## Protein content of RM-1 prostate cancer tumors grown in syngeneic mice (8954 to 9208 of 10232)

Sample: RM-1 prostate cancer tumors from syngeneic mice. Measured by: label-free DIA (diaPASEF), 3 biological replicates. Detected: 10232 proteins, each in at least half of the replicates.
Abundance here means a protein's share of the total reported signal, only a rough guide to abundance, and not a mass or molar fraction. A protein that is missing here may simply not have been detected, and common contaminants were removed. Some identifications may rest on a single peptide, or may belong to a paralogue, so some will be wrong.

| symbol | protein | abundance (ppm) | detected in |
| --- | --- | --- | --- |
| Fbxl2 | F-box/LRR-repeat protein 2 | 1.6 | 2/3 |
| Uqcc6 | Ubiquinol-cytochrome c reductase complex assembly factor 6 | 1.6 | 3/3 |
| Afmid | Kynurenine formamidase | 1.6 | 3/3 |
| Pde4d | 3',5'-cyclic-AMP phosphodiesterase 4D | 1.6 | 3/3 |
| Ube2e2 | Ubiquitin-conjugating enzyme E2 E2 | 1.6 | 3/3 |
| Mettl25 | Probable methyltransferase-like protein 25 | 1.6 | 3/3 |
| Neil3 | Endonuclease 8-like 3 | 1.6 | 3/3 |
| Frzb | Secreted frizzled-related protein 3 | 1.6 | 3/3 |
| P01878 | Ig alpha chain C region | 1.6 | 3/3 |
| Sfmbt1 | Scm-like with four MBT domains protein 1 | 1.6 | 3/3 |
| Map3k11 | Mitogen-activated protein kinase kinase kinase 11 | 1.6 | 3/3 |
| Jph2 | Junctophilin-2 | 1.6 | 3/3 |
| Tlr4 | Toll-like receptor 4 | 1.6 | 3/3 |
| Grb14 | Growth factor receptor-bound protein 14 | 1.6 | 2/3 |
| Hpgds | Hematopoietic prostaglandin D synthase | 1.6 | 3/3 |
| Mga | MAX gene-associated protein | 1.6 | 3/3 |
| Enkd1 | Enkurin domain-containing protein 1 | 1.6 | 3/3 |
| Hmcn2 | Hemicentin-2 | 1.6 | 3/3 |
| Ska1 | SKA complex subunit 1 | 1.6 | 3/3 |
| Bbc3 | Bcl-2-binding component 3 | 1.6 | 3/3 |
| Usp11 | Ubiquitin carboxyl-terminal hydrolase 11 | 1.6 | 3/3 |
| Dtx3 | Probable E3 ubiquitin-protein ligase DTX3 | 1.6 | 3/3 |
| Fgl1 | Fibrinogen-like protein 1 | 1.6 | 3/3 |
| Pank1 | Pantothenate kinase 1 | 1.6 | 3/3 |
| Mks1 | Tectonic-like complex member MKS1 | 1.6 | 3/3 |
| Otud5 | OTU domain-containing protein 5 | 1.6 | 3/3 |
| Lmbr1 | Limb region 1 protein | 1.6 | 3/3 |
| C1rl | Complement C1r subcomponent-like protein | 1.6 | 3/3 |
| Nfkbie | NF-kappa-B inhibitor epsilon | 1.6 | 3/3 |
| Ccl9 | C-C motif chemokine 9 | 1.6 | 3/3 |
| Glb1l | Beta-galactosidase-1-like protein | 1.6 | 3/3 |
| Tspan5 | Tetraspanin-5 | 1.6 | 3/3 |
| Creb3l2 | Cyclic AMP-responsive element-binding protein 3-like protein 2 | 1.6 | 3/3 |
| Hide1 | Protein HIDE1 | 1.6 | 3/3 |
| Adap2 | Arf-GAP with dual PH domain-containing protein 2 | 1.6 | 3/3 |
| Q149G0 | UPF0561 protein C2orf68 homolog | 1.6 | 3/3 |
| Ltbr | Tumor necrosis factor receptor superfamily member 3 | 1.6 | 3/3 |
| Sycp2l | Synaptonemal complex protein 2-like | 1.6 | 3/3 |
| Zfp37 | Zinc finger protein 37 | 1.6 | 3/3 |
| Kmo | Kynurenine 3-monooxygenase | 1.6 | 3/3 |
| Ptgir | Prostacyclin receptor | 1.6 | 3/3 |
| Ddit3 | DNA damage-inducible transcript 3 protein | 1.6 | 3/3 |
| St3gal5 | Lactosylceramide alpha-2,3-sialyltransferase | 1.6 | 3/3 |
| Mis18a | Protein Mis18-alpha | 1.6 | 3/3 |
| Chdh | Choline dehydrogenase, mitochondrial | 1.6 | 3/3 |
| Myorg | Myogenesis-regulating glycosidase | 1.6 | 3/3 |
| Fli1 | Friend leukemia integration 1 transcription factor | 1.6 | 3/3 |
| Spag5 | Sperm-associated antigen 5 | 1.6 | 3/3 |
| Phtf1 | Protein PHTF1 | 1.6 | 3/3 |
| Fpgt | Fucose-1-phosphate guanylyltransferase | 1.6 | 3/3 |
| Grtp1 | Growth hormone-regulated TBC protein 1 | 1.6 | 2/3 |
| Thsd4 | Thrombospondin type-1 domain-containing protein 4 | 1.6 | 3/3 |
| Cd300lg | CMRF35-like molecule 9 | 1.6 | 3/3 |
| Dennd5b | DENN domain-containing protein 5B | 1.6 | 3/3 |
| Slc25a42 | Mitochondrial coenzyme A transporter SLC25A42 | 1.6 | 3/3 |
| Nova2 | RNA-binding protein Nova-2 | 1.6 | 3/3 |
| Rilpl2 | RILP-like protein 2 | 1.6 | 3/3 |
| Lnx2 | Ligand of Numb protein X 2 | 1.6 | 3/3 |
| Slfn2 | Schlafen family member 2 | 1.6 | 3/3 |
| Pcgf5 | Polycomb group RING finger protein 5 | 1.6 | 3/3 |
| Rusc1 | AP-4 complex accessory subunit RUSC1 | 1.6 | 3/3 |
| Atg14 | Beclin 1-associated autophagy-related key regulator | 1.6 | 3/3 |
| St6gal1 | Beta-galactoside alpha-2,6-sialyltransferase 1 | 1.6 | 3/3 |
| Cep135 | Centrosomal protein of 135 kDa | 1.6 | 3/3 |
| Szrd1 | SUZ RNA-binding domain-containing | 1.6 | 3/3 |
| Ric8b | Chaperone Ric-8B | 1.6 | 3/3 |
| Mospd3 | Motile sperm domain-containing protein 3 | 1.6 | 3/3 |
| Tspan15 | Tetraspanin-15 | 1.6 | 3/3 |
| Gng11 | Guanine nucleotide-binding protein G(I)/G(S)/G(O) subunit gamma-11 | 1.6 | 3/3 |
| Snca | Alpha-synuclein | 1.6 | 3/3 |
| Amd2/Amd1 | S-adenosylmethionine decarboxylase proenzyme 2 | 1.5 | 3/3 |
| Nod1 | Nucleotide-binding oligomerization domain-containing protein 1 | 1.5 | 3/3 |
| Cdr2 | Cerebellar degeneration-related protein 2 | 1.5 | 3/3 |
| Gkap1 | G kinase-anchoring protein 1 | 1.5 | 3/3 |
| Fyb1 | FYN-binding protein 1 | 1.5 | 3/3 |
| Zfhx3 | Zinc finger homeobox protein 3 | 1.5 | 2/3 |
| Znf394 | Zinc finger protein 394 | 1.5 | 2/3 |
| Hgfac | Hepatocyte growth factor activator serine protease | 1.5 | 3/3 |
| Heg1 | Protein HEG homolog 1 | 1.5 | 3/3 |
| Kics2 | KICSTOR subunit 2 | 1.5 | 3/3 |
| Cstpp1 | Centriolar satellite-associated tubulin polyglutamylase complex regulator 1 | 1.5 | 3/3 |
| Six1 | Homeobox protein SIX1 | 1.5 | 3/3 |
| Slc37a1 | Glucose-6-phosphate exchanger SLC37A1 | 1.5 | 3/3 |
| Fgl2 | Fibroleukin | 1.5 | 3/3 |
| Slc35e2a | Solute carrier family 35 member E2A | 1.5 | 3/3 |
| Clec16a | Protein CLEC16A | 1.5 | 3/3 |
| Edrf1 | Erythroid differentiation-related factor 1 | 1.5 | 3/3 |
| Zbtb9 | Zinc finger and BTB domain-containing protein 9 | 1.5 | 3/3 |
| Sema6b | Semaphorin-6B | 1.5 | 3/3 |
| Adamts1 | A disintegrin and metalloproteinase with thrombospondin motifs 1 | 1.5 | 3/3 |
| Adprm | Manganese-dependent ADP-ribose/CDP-alcohol diphosphatase | 1.5 | 3/3 |
| Gpc6 | Glypican-6 | 1.5 | 3/3 |
| Ticrr | Treslin | 1.5 | 3/3 |
| Znf569 | Zinc finger protein 569 | 1.5 | 3/3 |
| Wrap73 | WD repeat-containing protein WRAP73 | 1.5 | 3/3 |
| Fhip2b | FHF complex subunit HOOK-interacting protein 2B | 1.5 | 3/3 |
| Mgst2 | Microsomal glutathione S-transferase 2 | 1.5 | 3/3 |
| Ryr3 | Ryanodine receptor 3 | 1.5 | 3/3 |
| Traf3 | TNF receptor-associated factor 3 | 1.5 | 3/3 |
| Arl5b | ADP-ribosylation factor-like protein 5B | 1.5 | 3/3 |
| St3gal3 | CMP-N-acetylneuraminate-beta-1,4-galactoside alpha-2,3-sialyltransferase | 1.5 | 3/3 |
| Mmgt2 | Membrane magnesium transporter 2 | 1.5 | 3/3 |
| Gstm4 | Glutathione S-transferase Mu 4 | 1.5 | 3/3 |
| Setd1b | Histone-lysine N-methyltransferase SETD1B | 1.5 | 3/3 |
| Acvrl1 | Activin receptor type-1-like | 1.5 | 3/3 |
| Paqr4 | Progestin and adipoQ receptor family member 4 | 1.5 | 3/3 |
| Cenpi | Centromere protein I | 1.5 | 3/3 |
| Dapp1 | Dual adapter for phosphotyrosine and 3-phosphotyrosine and 3-phosphoinositide | 1.5 | 3/3 |
| Rhobtb3 | Rho-related BTB domain-containing protein 3 | 1.5 | 3/3 |
| Pwwp2a | PWWP domain-containing protein 2A | 1.5 | 3/3 |
| Tm2d1 | TM2 domain-containing protein 1 | 1.5 | 3/3 |
| Wdsub1 | WD repeat, SAM and U-box domain-containing protein 1 | 1.5 | 3/3 |
| Sox2 | Transcription factor SOX-2 | 1.5 | 3/3 |
| Tesk1 | Dual specificity testis-specific protein kinase 1 | 1.5 | 2/3 |
| Etv5 | ETS translocation variant 5 | 1.5 | 3/3 |
| Tmem47 | Transmembrane protein 47 | 1.5 | 3/3 |
| Mbp | Myelin basic protein | 1.5 | 3/3 |
| Wee1 | Wee1-like protein kinase | 1.5 | 3/3 |
| Blnk | B-cell linker protein | 1.5 | 3/3 |
| Sass6 | Spindle assembly abnormal protein 6 homolog | 1.5 | 3/3 |
| Prkce | Protein kinase C epsilon type | 1.5 | 3/3 |
| Metrnl | Meteorin-like protein | 1.5 | 3/3 |
| Gpank1 | G patch domain and ankyrin repeat-containing protein 1 | 1.5 | 3/3 |
| Cachd1 | VWFA and cache domain-containing protein 1 | 1.5 | 3/3 |
| Dhtkd1 | 2-oxoadipate dehydrogenase complex component E1 | 1.5 | 2/3 |
| Znf703 | Zinc finger protein 703 | 1.5 | 3/3 |
| Pard6b | Partitioning defective 6 homolog beta | 1.5 | 3/3 |
| Lins1 | Protein Lines homolog 1 | 1.5 | 3/3 |
| Gpn2 | GPN-loop GTPase 2 | 1.5 | 3/3 |
| Nudt13 | NAD(P)H pyrophosphatase NUDT13, mitochondrial | 1.5 | 3/3 |
| Neurl2 | Neuralized-like protein 2 | 1.5 | 3/3 |
| Plekhn1 | Probable pleckstrin homology domain-containing family N member 1 | 1.5 | 3/3 |
| Klhdc3 | Kelch domain-containing protein 3 | 1.5 | 3/3 |
| Rwdd2b | RWD domain-containing protein 2B | 1.5 | 3/3 |
| Tex9 | Testis-expressed protein 9 | 1.5 | 3/3 |
| Gp5 | Platelet glycoprotein V | 1.5 | 3/3 |
| Fbxo21 | F-box only protein 21 | 1.5 | 3/3 |
| Inpp4b | Type II inositol 3,4-bisphosphate 4-phosphatase | 1.5 | 3/3 |
| Usp13 | Ubiquitin carboxyl-terminal hydrolase 13 | 1.5 | 3/3 |
| Gpr84 | G-protein coupled receptor 84 | 1.5 | 2/3 |
| Radx | RPA-related protein RADX | 1.5 | 3/3 |
| Abhd15 | Protein ABHD15 | 1.5 | 3/3 |
| Tmem219 | Insulin-like growth factor-binding protein 3 receptor | 1.5 | 3/3 |
| Dffb | DNA fragmentation factor subunit beta | 1.5 | 3/3 |
| Dcaf11 | DDB1- and CUL4-associated factor 11 | 1.5 | 3/3 |
| Kifc3 | Kinesin-like protein KIFC3 | 1.5 | 3/3 |
| Pacsin1 | Protein kinase C and casein kinase substrate in neurons protein 1 | 1.5 | 3/3 |
| Ryr2 | Ryanodine receptor 2 | 1.5 | 3/3 |
| Slc22a15 | Solute carrier family 22 member 15 | 1.5 | 3/3 |
| Mier2 | Mesoderm induction early response protein 2 | 1.5 | 3/3 |
| Rbm20 | RNA-binding protein 20 | 1.5 | 3/3 |
| Fancb | Fanconi anemia group B protein homolog | 1.5 | 3/3 |
| Ctse | Cathepsin E | 1.5 | 2/3 |
| Hspb6 | Heat shock protein beta-6 | 1.5 | 3/3 |
| Mex3c | RNA-binding E3 ubiquitin-protein ligase MEX3C | 1.5 | 3/3 |
| Lrrcc1 | Leucine-rich repeat and coiled-coil domain-containing protein 1 | 1.5 | 3/3 |
| Cgref1 | Cell growth regulator with EF hand domain protein 1 | 1.4 | 3/3 |
| Neurl3 | E3 ubiquitin-protein ligase NEURL3 | 1.4 | 3/3 |
| Cenpo | Centromere protein O | 1.4 | 3/3 |
| Col6a5 | Collagen alpha-5(VI) chain | 1.4 | 3/3 |
| Dtna | Dystrobrevin alpha | 1.4 | 3/3 |
| Slit3 | Slit homolog 3 protein | 1.4 | 3/3 |
| Slx4 | Structure-specific endonuclease subunit SLX4 | 1.4 | 3/3 |
| Itgb1bp1 | Integrin beta-1-binding protein 1 | 1.4 | 3/3 |
| Klhl2 | Kelch-like protein 2 | 1.4 | 3/3 |
| Inip | SOSS complex subunit C | 1.4 | 3/3 |
| Slc11a1 | Natural resistance-associated macrophage protein 1 | 1.4 | 3/3 |
| Tcap | Telethonin | 1.4 | 2/3 |
| Tmem248 | Transmembrane protein 248 | 1.4 | 3/3 |
| Znf628 | Zinc finger protein 628 | 1.4 | 3/3 |
| Slc45a4 | Solute carrier family 45 member 4 | 1.4 | 3/3 |
| Nadsyn1 | Glutamine-dependent NAD(+) synthetase | 1.4 | 3/3 |
| Dcx | Neuronal migration protein doublecortin | 1.4 | 3/3 |
| Plekhh1 | Pleckstrin homology domain-containing family H member 1 | 1.4 | 3/3 |
| Zmiz2 | Zinc finger MIZ domain-containing protein 2 | 1.4 | 3/3 |
| Asb11 | Ankyrin repeat and SOCS box protein 11 | 1.4 | 3/3 |
| Kmt2e | Inactive histone-lysine N-methyltransferase 2E | 1.4 | 3/3 |
| Rnf168 | E3 ubiquitin-protein ligase RNF168 | 1.4 | 3/3 |
| Aldh3b2 | Aldehyde dehydrogenase family 3 member B2 | 1.4 | 3/3 |
| Arsg | Arylsulfatase G | 1.4 | 3/3 |
| Znhit1 | Zinc finger HIT domain-containing protein 1 | 1.4 | 3/3 |
| Slc25a35 | Solute carrier family 25 member 35 | 1.4 | 3/3 |
| Syn1 | Synapsin-1 | 1.4 | 3/3 |
| Rtel1 | Regulator of telomere elongation helicase 1 | 1.4 | 3/3 |
| Synpo2 | Synaptopodin-2 | 1.4 | 3/3 |
| Dsc2 | Desmocollin-2 | 1.4 | 3/3 |
| Trem3 | Triggering receptor expressed on myeloid cells 3 | 1.4 | 2/3 |
| Ogfod2 | 2-oxoglutarate and iron-dependent oxygenase domain-containing protein 2 | 1.4 | 3/3 |
| Gp9 | Platelet glycoprotein IX | 1.4 | 3/3 |
| Elk4 | ETS domain-containing protein Elk-4 | 1.4 | 3/3 |
| Prdm5 | PR domain zinc finger protein 5 | 1.4 | 3/3 |
| Loxl1 | Lysyl oxidase homolog 1 | 1.4 | 3/3 |
| Ksr2 | Kinase suppressor of Ras 2 | 1.4 | 2/3 |
| Mcm10 | Protein MCM10 homolog | 1.4 | 3/3 |
| Rad51d | DNA repair protein RAD51 homolog 4 | 1.4 | 3/3 |
| Ino80d | INO80 complex subunit D | 1.4 | 3/3 |
| Pkd1l1 | Polycystin-1-like protein 1 | 1.4 | 3/3 |
| Ift46 | Intraflagellar transport protein 46 homolog | 1.4 | 3/3 |
| Bcl6 | B-cell lymphoma 6 protein homolog | 1.4 | 3/3 |
| Pomk | Protein O-mannose kinase | 1.4 | 3/3 |
| Stat4 | Signal transducer and activator of transcription 4 | 1.4 | 3/3 |
| Nfatc4 | Nuclear factor of activated T-cells, cytoplasmic 4 | 1.4 | 3/3 |
| Cct6b | T-complex protein 1 subunit zeta-2 | 1.4 | 3/3 |
| Zmym5 | Zinc finger MYM-type protein 5 | 1.4 | 3/3 |
| TCAIM | T-cell activation inhibitor, mitochondrial | 1.4 | 3/3 |
| Tdrd5 | Tudor domain-containing protein 5 | 1.4 | 2/3 |
| P01643 | Ig kappa chain V-V region MOPC 173 | 1.4 | 3/3 |
| Usp1 | Ubiquitin carboxyl-terminal hydrolase 1 | 1.4 | 3/3 |
| Bhlhe41 | Class E basic helix-loop-helix protein 41 | 1.4 | 3/3 |
| Shb | SH2 domain-containing adapter protein B | 1.4 | 3/3 |
| Acvr2a | Activin receptor type-2A | 1.4 | 3/3 |
| Srd5a1 | 3-oxo-5-alpha-steroid 4-dehydrogenase 1 | 1.4 | 3/3 |
| Cercam | Inactive glycosyltransferase 25 family member 3 | 1.4 | 2/3 |
| Hoxa11 | Homeobox protein Hox-A11 | 1.4 | 3/3 |
| Bmp7 | Bone morphogenetic protein 7 | 1.4 | 3/3 |
| Znf524 | Zinc finger protein 524 | 1.4 | 3/3 |
| Gtdc1 | tRNA-queuosine alpha-mannosyltransferase | 1.4 | 3/3 |
| Rffl | E3 ubiquitin-protein ligase rififylin | 1.4 | 3/3 |
| Pradc1 | Protease-associated domain-containing protein 1 | 1.4 | 3/3 |
| Slamf9 | SLAM family member 9 | 1.4 | 3/3 |
| Gna15 | Guanine nucleotide-binding protein subunit alpha-15 | 1.4 | 3/3 |
| Ift57 | Intraflagellar transport protein 57 homolog | 1.4 | 3/3 |
| Prx | Periaxin | 1.4 | 3/3 |
| Fbxl12 | F-box/LRR-repeat protein 12 | 1.4 | 3/3 |
| Rnf130 | E3 ubiquitin-protein ligase RNF130 | 1.4 | 3/3 |
| Tmem127 | Transmembrane protein 127 | 1.4 | 3/3 |
| E2f8 | Transcription factor E2F8 | 1.4 | 3/3 |
| Tamalin | General receptor for phosphoinositides 1-associated scaffold protein | 1.4 | 3/3 |
| Tasor2 | Protein TASOR 2 | 1.4 | 3/3 |
| Znf664 | Zinc finger protein 664 | 1.4 | 3/3 |
| Kif7 | Kinesin-like protein KIF7 | 1.4 | 3/3 |
| Tmub2 | Transmembrane and ubiquitin-like domain-containing protein 2 | 1.4 | 3/3 |
| Tnik | Traf2 and NCK-interacting protein kinase | 1.4 | 3/3 |
| Pdilt | Protein disulfide-isomerase-like protein of the testis | 1.3 | 3/3 |
| Kdelr1 | ER lumen protein-retaining receptor 1 | 1.3 | 3/3 |
| Fv1 | Friend virus susceptibility protein 1 | 1.3 | 3/3 |
| Taf1a | TATA box-binding protein-associated factor RNA polymerase I subunit A | 1.3 | 3/3 |
| Prkch | Protein kinase C eta type | 1.3 | 3/3 |
| Ppm1e | Protein phosphatase 1E | 1.3 | 2/3 |
| Spata2 | Spermatogenesis-associated protein 2 | 1.3 | 3/3 |
| Mettl23 | Histone-arginine methyltransferase METTL23 | 1.3 | 3/3 |
| Arhgap32 | Rho GTPase-activating protein 32 | 1.3 | 3/3 |
| Zdhhc24 | Probable palmitoyltransferase ZDHHC24 | 1.3 | 3/3 |
| P01819 | Ig heavy chain V region MOPC 141 | 1.3 | 3/3 |
| Slc44a3 | Choline transporter-like protein 3 | 1.3 | 3/3 |
| Lox | Protein-lysine 6-oxidase | 1.3 | 3/3 |
| Fbxo9 | F-box only protein 9 | 1.3 | 3/3 |
| Tmco3 | Transmembrane and coiled-coil domain-containing protein 3 | 1.3 | 3/3 |
| Arid3a | AT-rich interactive domain-containing protein 3A | 1.3 | 3/3 |
| Nlrp4c | NACHT, LRR and PYD domains-containing protein 4C | 1.3 | 3/3 |
| Ldhd | Probable D-lactate dehydrogenase, mitochondrial | 1.3 | 3/3 |
| Fut10 | GDP-fucose protein O-fucosyltransferase 3 | 1.3 | 3/3 |
| Rexo1 | RNA exonuclease 1 homolog | 1.3 | 3/3 |
| Trim44 | Tripartite motif-containing protein 44 | 1.3 | 3/3 |
| Map4k2 | Mitogen-activated protein kinase kinase kinase kinase 2 | 1.3 | 3/3 |